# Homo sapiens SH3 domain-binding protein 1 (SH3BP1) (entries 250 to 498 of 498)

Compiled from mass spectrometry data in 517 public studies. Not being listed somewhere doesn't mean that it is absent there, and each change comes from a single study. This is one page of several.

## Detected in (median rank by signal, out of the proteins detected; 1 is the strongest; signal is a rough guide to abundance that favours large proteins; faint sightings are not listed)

* MDA-MB-415 cells [no. 2500 of 4000 (1 study)]
* colorectal tumor [no. 2800 of 5100 (4 studies, 2200 to 3500)]
* OPM-2 cells [no. 3500 of 8100 (1 study)]
* ovarian clear cell carcinoma cells [no. 3000 of 6100 (1 study)]
* kidney organoids [no. 2300 of 3500 (1 study)]
* U2OS cells [no. 3300 of 7000 (8 studies, middle half 2700 to 4100)]
* PEER cells [no. 2300 of 3400 (1 study)]
* AML blasts [no. 3000 of 5800 (2 studies, 1400 to 4500)]
* SCaBER cells [no. 2900 of 5400 (1 study)]
* giant cell tumor of bone cells [no. 3300 of 7000 (1 study)]
* astrocytes (Homo sapiens with Human immunodeficiency virus 1 with Severe acute respiratory syndrome coronavirus 2) [no. 2900 of 5600 (1 study)]
* iPS cells [no. 3200 of 6700 (2 studies, 2100 to 4300)]
* stem cell-derived cerebral organoids [no. 3000 of 5600 (1 study)]
* colon cancer cells [no. 3100 of 6100 (1 study)]
* OECM-1 cells [no. 3300 of 6700 (1 study)]
* bone marrow mesenchymal stem cells [no. 3400 of 7100 (1 study)]
* transplanted colon organoids [no. 2800 of 4700 (1 study)]
* iPSC-derived podocytes [no. 2400 of 3400 (1 study)]
* Ewing sarcoma xenograft tumors (Homo sapiens with Mus musculus) [no. 3000 of 5600 (1 study)]
* OVCAR-8 cells [no. 3300 of 6600 (1 study)]
* astrocytes [no. 3100 of 5600 (1 study)]
* blastocyst [no. 3100 of 5800 (1 study)]
* HMC3 cells [no. 3700 of 8100 (2 studies, 2700 to 4700)]
* PSN1 cells [no. 3900 of 8900 (1 study)]
* pericytes (Homo sapiens with Severe acute respiratory syndrome coronavirus 2) [no. 3300 of 6500 (1 study)]
* MCF7 cells [no. 3600 of 7500 (10 studies, middle half 2300 to 4100)]
* OE33 cells [no. 2800 of 4600 (2 studies, 2400 to 3100)]
* LX-2 cells [no. 3500 of 7300 (2 studies, 2900 to 4200)]
* vertebra bone marrow [no. 3100 of 5400 (1 study)]
* DKFZ-BT40 cells [no. 3100 of 5600 (1 study)]
* pericytes (Homo sapiens with Human immunodeficiency virus 1 with Severe acute respiratory syndrome coronavirus 2) [no. 3300 of 6500 (1 study)]
* SH-SY5Y cells [no. 3700 of 8000 (10 studies, middle half 3400 to 4300)]
* A375 cells [no. 3300 of 6200 (9 studies, middle half 2800 to 4000)]
* Merkel cell carcinoma xenograft tumor (Homo sapiens with Mus musculus) [no. 4300 of 11000 (1 study)]
* DLD-1 cells [no. 3700 of 7800 (4 studies, 3100 to 4900)]
* mesangial cells [no. 3500 of 6800 (1 study)]
* CHME3 cells [no. 2600 of 3800 (1 study)]
* HFFF2 cells [no. 3500 of 6700 (1 study)]
* kidney tubular epithelial cells [no. 4100 of 9200 (1 study)]
* metastatic pancreatic ductal adenocarcinoma tumor [no. 3500 of 7000 (1 study)]
* MCF10A cells [no. 3600 of 7200 (5 studies, 3300 to 5600)]
* LS174T cells [no. 2900 of 4700 (2 studies, 2300 to 3600)]
* Calu-3 cells (Homo sapiens with Severe acute respiratory syndrome coronavirus 2) [no. 3700 of 7400 (2 studies, 3400 to 4000)]
* Hs 578T cells [no. 3300 of 5800 (1 study)]
* HFFF2 cells (Homo sapiens with Human betaherpesvirus 5) [no. 3500 of 6800 (1 study)]
* SW1463 cells [no. 4000 of 8600 (1 study)]
* HUVEC-CS cells [no. 3400 of 5900 (1 study)]
* MDA-MB-231 cells [no. 3900 of 8000 (4 studies, 3700 to 4700)]
* Caco-2 cells (Homo sapiens with Severe acute respiratory syndrome coronavirus 2) [no. 3800 of 7400 (1 study)]
* HFFF-TERT fibroblasts (Homo sapiens with Human betaherpesvirus 5) [no. 3700 of 7000 (2 studies, 3600 to 3700)]
* Caco-2 cells [no. 3800 of 7400 (1 study)]
* SUM159PT cells [no. 3600 of 6400 (2 studies, 3200 to 4000)]
* KCNR cells [no. 4200 of 8700 (1 study)]
* SEM cells [no. 4000 of 8100 (1 study)]
* HT-1080 cells [no. 4100 of 8200 (3 studies, 1500 to 4600)]
* HEK293 cells [no. 4100 of 8200 (11 studies, middle half 3300 to 4400)]
* carotid atherosclerotic plaque [no. 3000 of 4400 (1 study)]
* AML cells [no. 3500 of 5700 (3 studies, 1400 to 3500)]
* osteoblasts [no. 3900 of 7100 (1 study)]
* pericytes [no. 3700 of 6500 (1 study)]
* fibroblasts (Homo sapiens with human cytomegalovirus) [no. 3800 of 6600 (1 study)]
* pluripotent stem cells [no. 3500 of 5600 (1 study)]
* bile duct [no. 3200 of 4600 (1 study)]
* CaOV3 cells [no. 3400 of 5000 (1 study)]
* induced neurons [no. 4300 of 8100 (2 studies, 3600 to 5100)]
* brain [no. 3800 of 6300 (1 study)]
* SK-BR-3 cells [no. 3600 of 5600 (1 study)]
* T47D cells [no. 3600 of 5600 (3 studies, 3100 to 4000)]
* HEK293T cells [no. 4300 of 7800 (11 studies, middle half 3900 to 4800)]
* PNT1A cells [no. 3600 of 5300 (1 study)]
* PC-3 cells [no. 4200 of 7200 (4 studies, 3400 to 4700)]
* cholangiocytes [no. 4300 of 7500 (1 study)]
* BT-474 cells [no. 4400 of 7700 (2 studies, 3900 to 4900)]
* LPS141 cells [no. 4100 of 6600 (1 study)]
* H460 cells [no. 4000 of 6500 (1 study)]
* HEL cells [no. 3700 of 5500 (1 study)]
* osteosarcoma cells [no. 4200 of 7100 (1 study)]
* HAP1 cells [no. 4300 of 7200 (3 studies, 2600 to 4700)]
* MOLT-4 cells [no. 4000 of 6100 (1 study)]
* 1321N1 cells [no. 5300 of 11000 (1 study)]
* LNCaP cells [no. 4100 of 6600 (3 studies, 3600 to 4200)]
* H441 cells [no. 4500 of 7700 (2 studies, 4400 to 4600)]
* A375R cells [no. 3900 of 5600 (1 study)]
* Calu-3 cells [no. 4500 of 7400 (1 study)]
* trophectoderm-like cells [no. 4800 of 8600 (1 study)]
* EBC-1 cells [no. 4400 of 7100 (1 study)]
* white matter [no. 4400 of 6900 (1 study)]
* Mast97 cells [no. 5000 of 8700 (1 study)]
* A549 cells (Homo sapiens with Simian adenovirus Y25 with Severe acute respiratory syndrome coronavirus 2) [no. 4200 of 6400 (1 study)]
* exocrine pancreas [no. 4400 of 6700 (1 study)]
* luminal progenitor cells [no. 4100 of 5800 (1 study)]
* SK-N-BE(2) cells [no. 4700 of 7600 (1 study)]
* N/TERT-1 keratinocytes [no. 4400 of 6900 (1 study)]
* pancreatic neuroendocrine neoplasm [no. 4500 of 7000 (1 study)]
* IMR-90 cells [no. 5000 of 8500 (1 study)]
* MFM223 and MDA-MB-231 cells [no. 4500 of 6900 (1 study)]
* prefrontal cortex [no. 5200 of 8500 (1 study)]
* MAST109 cells [no. 5200 of 8700 (1 study)]
* KYSE-270 cells [no. 5100 of 8300 (1 study)]
* A549 cells [no. 5300 of 8000 (2 studies, 4400 to 6100)]
* Flp-In T-REx 293 cells [no. 5500 of 8300 (1 study)]
* Huh7 cells (Homo sapiens with Severe acute respiratory syndrome coronavirus 2) [no. 5300 of 7600 (1 study)]
* PANC-1 cells [no. 5700 of 8400 (1 study)]
* NCI-H660 cells [no. 6100 of 9500 (1 study)]

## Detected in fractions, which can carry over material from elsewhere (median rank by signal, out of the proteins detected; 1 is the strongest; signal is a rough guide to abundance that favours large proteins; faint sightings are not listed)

* primary NK cells, extracellular vesicles [no. 350 of 1700 (1 study)]
* MDS-L cells, nucleus [no. 430 of 2400 (1 study)]
* fibroblasts, organelles (Homo sapiens with Murine respirovirus) [no. 1800 of 6700 (1 study)]
* iPSC-derived cardiac fibroblast matrix, decellularized extracellular matrix [no. 1700 of 5700 (1 study)]
* fibroblasts, organelles [no. 1900 of 6700 (1 study)]

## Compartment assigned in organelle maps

* nucleus [U2OS cells, HEK293 cells, THP-1 cells]

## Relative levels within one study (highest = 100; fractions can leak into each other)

* haematopoietic and lymphoid cancer cell lines 100, esophagus cancer cell lines 71, upper aerodigestive tract cancer cell lines 54, skin cancer cell lines 51, down to kidney cancer cell lines 20
* HCC70 cells 100, HCC1569 cells 88, HCC1937 cells 74, BT-549 cells 62, down to MCF7 cells 38
* HCC1143 cells 100, MDA-MB-157 cells 89, HCC38 cells 72, BT-20 cells 69, down to MCF7 cells 42
* SUM185PE cells 100, HCC1937 cells 53, MDA-MB-453 cells 51, MDA-MB-468 cells 49, down to HCC2157 cells 34
* Kupffer cells 100, hepatic stellate cells 5, liver sinusoidal endothelial cells 3
* SKM-1 cells 100, PL-21 cells 80, PLB-985 cells 62, MOLM-13 cells 58, down to UT-7 cells 20
* SK-MEL-1 cells 100, G-361 cells 65, RPMI-7951 cells 49, SK-MEL-3 cells 48, down to A375 cells 39
* TALL-104 cells 100, CCRF-SB cells 44, COG-LL-394h cells 41, COG-LL-356h cells 41, down to RPMI-8402 cells 5
* COR-L24 cells 100, KYSE-270 cells 39, SU.86.86 cells 16, TT cells 11
* CAL-33 cells 100, HEK293T cells 13, SK-N-AS cells 11, Jurkat cells 5
* HCT116 cells 100, U2OS cells 64, RPE1 cells 40, HEK293T cells 36
* Hep3B cells 100, HepG2 cells 36, PH5CH hepatocytes 25, Huh7 cells 24, down to HLF cells 2
* SW1990 cells 100, HPAC cells 80, AsPC-1 cells 47, Panc 10.05 cells 16, down to MIA PaCa-2 cells 1
* Hep3B cells 100, HepG2 cells 36, PH5CH-LTm cells 35, PH5CM-LTb1 cells 26, down to HLF cells 2
* NOMO-1 cells 100, K562 cells 17, MOLM-16 cells 15

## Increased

* IFN-beta deltaS13 10x vs mock [human A549 lung epithelial cells carrying an ISG15-promoter Renilla reporter (AIR cells)]: 1.7× (n=3)
* SARS-CoV-2 infection vs mock [primary human brain astrocytes cultured from healthy cortical tissue]: 1.4× (n=3)
* 24 h after induction vs uninduced, both DMSO vehicle [chromatin fraction of human BLaER1 cells]: 2.2× (n=3)
* SARS-CoV-2 infection (24 h) vs mock [human Calu-3 cells]: 1.5× (n=3)
* differentiated cells vs stem cells [differentiated epithelial cells of human colon organoids grown in vitro vs stem cells of human colon organoids grown in vitro]: 1.5× (n=3)
* eosinophilic esophagitis vs healthy control [esophageal epithelial biopsies from adults]: 2.2× (n=10)
* neoplastic parenchyma vs histologically healthy acinar parenchyma [microdissected parenchymal regions of pancreas from pancreatic ductal adenocarcinoma patients]: 2.5× (n=9)
* KRAS G12D vs wild-type KRAS expression [human HEK293 Flp-In T-REx cells with tetracycline-induced KRAS-APEX2 fusion]: 1.6× (n=3)
* KRAS G13D vs wild-type KRAS expression [human HEK293 Flp-In T-REx cells with tetracycline-induced KRAS-APEX2 fusion]: 1.6× (n=3)
* SDHA knockout vs control [human HEK293 cells]: 1.6× (n=3)
* 14 days on 2D polystyrene vs day 0 [CD34-positive hematopoietic stem cells from mobilized peripheral blood of healthy donors, expanded in vitro]: 1.7× (n=4)
* 14 days on 3D PDMS scaffolds vs day 0 [CD34-positive hematopoietic stem cells from mobilized peripheral blood of healthy donors, expanded in vitro]: 1.9× (n=4)
* iPSC 201B7 vs parental dermal fibroblasts [human induced pluripotent stem cells 201B7 vs human dermal fibroblasts HDF1388 in culture]: quantified only in iPSC (n=3)
* aneurysm tissue without thrombus vs control aorta [infrarenal abdominal aorta tissue from human adults]: 1.6× (n=5)
* day 17 of differentiation vs day 0 [human induced pluripotent stem cells differentiated into keratinocytes in culture]: 3× (n=5)
* basal-out suspension culture vs Matrigel culture, both in differentiation medium for 6 days [human jejunal enteroids derived from adult stem cells]: 1.6× (n=4)
* lymphocyte-rich hepatocellular carcinoma vs adjacent normal tissue [formalin-fixed paraffin-embedded liver tissue from patients with hepatocellular carcinoma]: 2.9× (n=13)
* autoimmune hepatitis vs metabolic dysfunction-associated steatotic liver disease [liver tissue of adults]: 1.6× (n=15)
* squamous cell carcinoma vs adenocarcinoma [early-stage non-small cell lung cancer tumours]: 1.3× (n=32)
* squamous cell carcinoma vs adenocarcinoma [primary non-small cell lung tumours from patients]: 2.7× (n=24)
* formalin-fixed paraffin-embedded vs fresh frozen preservation [WHO grade I meningioma tumour tissue from patients]: 1.6× (n=8)
* M1 polarization (LPS + IFN-gamma) vs M2 polarization (IL-4 + IL-13) [in vitro polarized macrophages derived from blood monocytes of healthy donors]: 1.6× (n=3)
* PMA-differentiated M0 macrophages vs undifferentiated THP-1 monocytes [PMA-differentiated human THP-1 macrophages vs human THP-1 cells]: 1.8× (n=3)
* prostratin vs untreated [human U1 promonocytic cells latently infected with HIV-1]: 1.3× (n=3)

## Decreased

* PeS-9 (4 µM, 4 h) vs DMSO vehicle [human 22Rv1 prostate cancer cells]: 1.7× (n=3)
* adrenocortical tumour vs normal adrenal tissue [adrenal gland tissue from children]: 1.9× (n=32)
* EBV infection (2 days) vs uninfected [primary B cells isolated from human peripheral blood and cultured]: 1.7× (n=3)
* EBV infection (4 days) vs uninfected [primary B cells isolated from human peripheral blood and cultured]: 2.1× (n=3)
* EBV infection (7 days) vs uninfected [primary B cells isolated from human peripheral blood and cultured]: 2.3× (n=3)
* EBV infection (14 days) vs uninfected [primary B cells isolated from human peripheral blood and cultured]: 2.2× (n=3)
* EBV infection (28 days) vs uninfected [primary B cells isolated from human peripheral blood and cultured]: 1.9× (n=3)
* ARDS vs healthy control [sorted CD14++CD16- classical blood monocytes of adults]: 2.2× (n=4)
* cortical organoids (IDMA medium) vs undifferentiated iPSCs [10-week cortical organoids differentiated from human induced pluripotent stem cells vs human induced pluripotent stem cells (UCLiOO017-A-1 line)]: quantified only in iPSC (n=3)
* Barrett's esophagus vs normal esophagus [esophageal biopsies from humans]: 2.6× (n=5)
* gefitinib-resistant HCC827/GR vs parental HCC827 [human HCC827 lung adenocarcinoma cells]: 5× (n=3)
* Ngn2-induced neurons (18 days) vs hiPSCs [human hiPSC-derived Ngn2-induced neurons vs human hiPSCs]: 6.3× (n=2)
* day 7 of neuronal induction vs undifferentiated iPSCs [human iPSC-derived cells carrying doxycycline-inducible NGN2, cultured feeder-free]: 3.4× (n=3)
* day 14 of neuronal induction vs undifferentiated iPSCs [human iPSC-derived cells carrying doxycycline-inducible NGN2, cultured feeder-free]: 3.7× (n=3)
* pro-fibrotic conditions (no bFGF, higher seeding density) vs control (bFGF) [decellularized extracellular matrix deposited by iPSC-derived cardiac fibroblasts]: 2.6× (n=3)
* day 60 vs day 5 of maturation, wild type [human iPSC-derived cardiomyocytes]: 3× (n=3)
* day 60 vs day 5 of maturation, cTnC D65A mutant [human iPSC-derived cardiomyocytes]: 8.3× (n=3)
* day 3 of neuronal differentiation vs undifferentiated iPSCs [human KOLF2.1J iPSCs differentiated into neurons in culture]: 1.7× (n=5)
* day 7 of neuronal differentiation vs undifferentiated iPSCs [human KOLF2.1J iPSCs differentiated into neurons in culture]: 8.1× (n=5)
* day 10 of neuronal differentiation vs undifferentiated iPSCs [human KOLF2.1J iPSCs differentiated into neurons in culture]: 9.9× (n=5)
* day 14 of neuronal differentiation vs undifferentiated iPSCs [human KOLF2.1J iPSCs differentiated into neurons in culture]: 40× (n=5)
* day 21 of neuronal differentiation vs undifferentiated iPSCs [human KOLF2.1J iPSCs differentiated into neurons in culture]: quantified only in day 0 (n=5)
* day 7 of differentiation vs day 0 iPSCs [human Ff-I01 iPSCs differentiated into hepatocyte-like cells in 2D culture]: 1.8× (n=3)
* day 9 of differentiation vs day 0 iPSCs [human Ff-I01 iPSCs differentiated into hepatocyte-like cells in 2D culture]: 1.7× (n=3)
* day 11 of differentiation vs day 0 iPSCs [human Ff-I01 iPSCs differentiated into hepatocyte-like cells in 2D culture]: 1.8× (n=3)
* day 13 of differentiation vs day 0 iPSCs [human Ff-I01 iPSCs differentiated into hepatocyte-like cells in 2D culture]: 2.2× (n=3); this study has 2 more such comparisons
* chronic BRAF-inhibitor resistant vs parental, both DMSO-treated [human K029A melanoma cells]: 2.1× (n=3)
* 10 nM R1881 vs ethanol vehicle [human LNCaP cells grown in charcoal-stripped serum medium]: 1.8× (n=3)
* lung adenocarcinoma vs squamous cell carcinoma [formalin-fixed paraffin-embedded non-small cell lung cancer tissue]: 1.7× (n=14)
* STARD7 shRNA knockdown vs control shRNA [human MCF7 breast cancer cells]: 2.2× (n=3)
* long-term estrogen deprivation vs parental regular medium [human MCF7 breast cancer cells]: 2× (n=3)
* palbociclib (7 days) vs DMSO, serum-free medium for the last 24 h [human MDA-MB-231 breast cancer cells]: 1.3× (n=3)
* radioresistant vs parental (radiosensitive) [human MDA-MB-231 triple-negative breast cancer cells]: 1.8× (n=3)
* RMC-7977 (168 h) vs DMSO [human PANC-1 pancreatic cancer cells]: 2.5× (n=3)
* 500 nM brequinar (7 days) vs DMSO [human PaTu-8902 pancreatic cancer cells]: 1.6× (n=3)
* 5 uM brequinar (7 days) vs DMSO [human PaTu-8902 pancreatic cancer cells]: 1.5× (n=3)
* day 8 vs day 0 of neuronal induction, 2D culture [human ReNcell neural stem cells differentiated into neurons]: 1.5× (n=2)
* day 8 vs day 0 of neuronal induction, 3D culture [human ReNcell neural stem cells differentiated into neurons]: 1.4× (n=2)
* day 18 vs day 0 of neuronal induction, 3D culture [human ReNcell neural stem cells differentiated into neurons]: 1.3× (n=2)
* enlarged cells vs contact-inhibited cells, both in palbociclib for 6 days [human RPE1 cells arrested in G1 with palbociclib]: 1.5× (n=3)
* VZV infection (30 h) vs uninfected [human SK-N-BE2 neuroblastoma cells]: quantified only in uninfected (n=4)
* chronic vs acute stimulation at day 6 [in vitro stimulated primary human T cells]: 1.6× (n=3)
* chronic vs acute stimulation at day 8 [in vitro stimulated primary human T cells]: 2.1× (n=3)

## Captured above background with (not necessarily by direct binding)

* FLAG-KBP1 pull-down vs empty vector [anti-FLAG pull-downs from human HCT116 cells]: 3.8× (n=7)
* FLAG-KBP1 pull-down vs empty vector [anti-FLAG pull-downs from human HKE3 cells]: 27× (n=7)

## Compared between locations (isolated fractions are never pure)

* immune-enriched vs tumor-enriched cellular neighborhood [archival FFPE triple-negative breast cancer tissue, laser-microdissected cellular neighborhoods]: 3.7× higher (n=4)
* nucleus vs cytosol, resting cells [Homo sapiens CD4+ T cells]: 2× lower (n=3)
* membrane/organelle fraction vs cytosol, resting cells [Homo sapiens CD4+ T cells]: 1.6× lower (n=3)
* CD8+ T cells vs B cells [Homo sapiens]: 4× higher (n=4)
* epithelium overlying fibroblastic foci vs IPF alveoli [laser-capture microdissected formalin-fixed lung tissue from humans]: 2.9× lower (n=11)
* immortalized HCMEC/D3 cells vs primary HBMVEC [Homo sapiens]: 10× higher (n=3)
* HCT116 vs HCT15 cells, both with BSA vehicle [Homo sapiens]: 1.7× higher (n=6)
* nuclear fraction vs cytoplasmic fraction [Homo sapiens HEK293F cells]: 2.2× lower (n=4)
* HLE cells vs PH5CH hepatocytes [Homo sapiens]: 4× lower (n=3)
* monocytes vs CD8+ T cells [Homo sapiens]: 1.9× lower (n=4)
* stroma vs tumor epithelium [Homo sapiens]: 1.8× higher (n=15)
* PC3 vs 22RV1 cells, both vehicle controls in full medium [Homo sapiens]: 2.2× lower (n=2)

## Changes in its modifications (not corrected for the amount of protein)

* S17 phosphorylation (Q9Y3L3): 10% serum (10 min) vs untreated [human BT-474 cells]: 2.8× lower (n=4)
* S17 phosphorylation (Q9Y3L3): 10% serum (10 min) vs untreated [human cardiac myocytes (HCM) in culture]: 1.6× lower (n=4)
* S17 phosphorylation (Q9Y3L3): 10% serum (10 min) vs untreated [human DLD-1 cells]: 4.7× lower (n=4)
* S17 phosphorylation (Q9Y3L3): 10% serum (10 min) vs untreated [human HaCaT cells]: 2.6× lower (n=4)
* S17 phosphorylation (Q9Y3L3): 10% serum (10 min) vs untreated [human ML-1 cells]: 1.7× lower (n=4)
* S175 phosphorylation (Q9Y3L3): cisplatin for 24 h vs untreated, V5 control cells [human OVCAR5 ovarian cancer cells]: 2.1× higher (n=4)
* S175 phosphorylation (Q9Y3L3): cisplatin for 24 h vs untreated, V5-CT45 cells [human OVCAR5 ovarian cancer cells]: 3.6× higher (n=4)
* S175 phosphorylation (Q9Y3L3): differentiated adipocytes (solvent) vs preadipocytes [differentiated human SGBS adipocytes at day 12 vs human SGBS preadipocytes]: quantified only in solvent (n=4)
* S175 phosphorylation (Q9Y3L3): LB-100 (4 µM, 12 h) vs untreated [human SW-480 colorectal adenocarcinoma cells]: 2.8× higher (n=4)
* S262 phosphorylation (Q9Y3L3): CRP-XL (10 µg/ml, 5 min) vs resting [washed blood platelets from healthy adult volunteers]: 1.3× lower (n=5)
* S544 phosphorylation (Q9Y3L3): RICTOR shRNA vs scrambled shRNA, both not irradiated [human ACHN kidney cancer cells with RICTOR shRNA vs human ACHN kidney cancer cells with scrambled shRNA]: 6.1× lower (n=4)
* S544 phosphorylation (Q9Y3L3): RICTOR shRNA vs scrambled shRNA, both after ionizing irradiation [human ACHN kidney cancer cells with RICTOR shRNA vs human ACHN kidney cancer cells with scrambled shRNA]: 6.8× lower (n=4)
* S544 phosphorylation (Q9Y3L3): DYRK1A(WT)-SFB overexpression vs parental [human RPE-1 retinal pigment epithelial cells]: 1.3× higher (n=4)
* S544 phosphorylation (Q9Y3L3): kinase-dead DYRK1A(K188R)-SFB vs wild-type DYRK1A-SFB overexpression [human RPE-1 retinal pigment epithelial cells]: 1.3× lower (n=4)
* S544 phosphorylation (Q9Y3L3): 2 µM rosiglitazone vs solvent control [differentiated human SGBS adipocytes at day 12]: 1.8× lower (n=4)
* S550 phosphorylation (Q9Y3L3): prostaglandin E2 vs untreated [human primary CD8+ T cells]: 4× higher (n=5)
* S550 phosphorylation (Q9Y3L3): 8 days vs 0 min of differentiation [human pluripotent stem cells differentiating into cerebral organoids]: 1.5× lower (n=4)
* S581 phosphorylation (Q9Y3L3): 10% serum (10 min) vs untreated [human cardiac myocytes (HCM) in culture]: 3.4× lower (n=4)
* S598 phosphorylation (Q9Y3L3): 10% serum (10 min) vs untreated [human HaCaT cells]: 110× higher (n=4)
* S598 phosphorylation (Q9Y3L3): SCF (30 min) vs untreated [human skin-derived mast cells cultured from skin]: 8× lower (n=3)
* S598 phosphorylation (Q9Y3L3): SCF (30 min) vs untreated [human skin-derived mast cells cultured from foreskin tissue]: 8× lower (n=3)
* S695 phosphorylation (Q9Y3L3): 10% serum (10 min) vs untreated [human BT-474 cells]: 2.8× higher (n=4)
* S695 phosphorylation (Q9Y3L3): 10% serum (10 min) vs untreated [human cardiac myocytes (HCM) in culture]: 3.2× higher (n=4)
* S695 phosphorylation (Q9Y3L3): MRTX1257 (24 h) vs DMSO [human NCI-H358 lung cancer cells]: 1.4× lower (n=4)
* S695 phosphorylation (Q9Y3L3): MRTX1257 (72 h) vs DMSO [human NCI-H358 lung cancer cells]: 1.4× lower (n=4)
* S695 phosphorylation (Q9Y3L3): 10% serum (10 min) vs untreated [human ML-1 cells]: 2.1× higher (n=4)
* S695 phosphorylation (Q9Y3L3): DYRK1A(WT)-SFB overexpression vs parental [human RPE-1 retinal pigment epithelial cells]: 1.5× higher (n=4)
* S695 phosphorylation (Q9Y3L3): SCF (8 min) vs untreated [human skin-derived mast cells cultured from skin]: quantified only in SCF 8 min (n=3)
* S695 phosphorylation (Q9Y3L3): SCF (30 min) vs untreated [human skin-derived mast cells cultured from skin]: quantified only in SCF 30 min (n=3)
* S695 phosphorylation (Q9Y3L3): SCF (8 min) vs untreated [human skin-derived mast cells cultured from foreskin tissue]: quantified only in SCF 8 min (n=3)
* S695 phosphorylation (Q9Y3L3): SCF (30 min) vs untreated [human skin-derived mast cells cultured from foreskin tissue]: quantified only in SCF 30 min (n=3)
* S698 phosphorylation (Q9Y3L3): 10% serum (10 min) vs untreated [human HaCaT cells]: 16× higher (n=4)
* T601 phosphorylation (Q9Y3L3): 10% serum (10 min) vs untreated [human ML-1 cells]: 18× lower (n=4)
* T626 phosphorylation (Q9Y3L3): 10% serum (10 min) vs untreated [human cardiac myocytes (HCM) in culture]: 11× lower (n=4)
* T626 phosphorylation (Q9Y3L3): 10% serum (10 min) vs untreated [human DLD-1 cells]: 4.1× lower (n=4)
* T626 phosphorylation (Q9Y3L3): 10% serum (10 min) vs untreated [human HaCaT cells]: 12× lower (n=4)
* T626 phosphorylation (Q9Y3L3): DYRK1A(WT)-SFB overexpression vs parental [human RPE-1 retinal pigment epithelial cells]: 1.5× higher (n=4)
* T626 phosphorylation (Q9Y3L3): kinase-dead DYRK1A(K188R)-SFB vs wild-type DYRK1A-SFB overexpression [human RPE-1 retinal pigment epithelial cells]: 1.7× lower (n=4)
* T626 phosphorylation (Q9Y3L3): SCF (8 min) vs untreated [human skin-derived mast cells cultured from skin]: 3.7× lower (n=3)
* T626 phosphorylation (Q9Y3L3): SCF (30 min) vs untreated [human skin-derived mast cells cultured from skin]: 5.3× lower (n=3)
* T626 phosphorylation (Q9Y3L3): SCF (8 min) vs untreated [human skin-derived mast cells cultured from foreskin tissue]: 3.7× lower (n=3)
* T626 phosphorylation (Q9Y3L3): SCF (30 min) vs untreated [human skin-derived mast cells cultured from foreskin tissue]: 5.3× lower (n=3)
* T700 phosphorylation (Q9Y3L3): 30 min anti-IgM stimulation vs unstimulated, both with DMSO solvent [human BL-2 Burkitt lymphoma cells]: 2.9× higher (n=2)